Title: Zymomonas mobilis ZMO0641 (Flagellar hook-length control protein-like C-terminal domain-containing protein)

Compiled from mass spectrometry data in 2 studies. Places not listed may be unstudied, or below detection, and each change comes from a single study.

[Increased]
• Zymomonas mobilis ZM4 cultures in minimal glucose medium | oxygen exposure for 120 min vs anaerobic time zero | 1.8× (n=3)

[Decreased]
• anaerobic minimal-medium cultures of Zymomonas mobilis ZM4 grown on glucose | ammonium-limited shift to N2 fixation (2 h) vs ammonium-replete control at 2 h | 2.7× (n=2)
• anaerobic minimal-medium cultures of Zymomonas mobilis ZM4 grown on glucose | 6 h vs first sample during ammonium-limited shift to N2 fixation | 3× (n=3)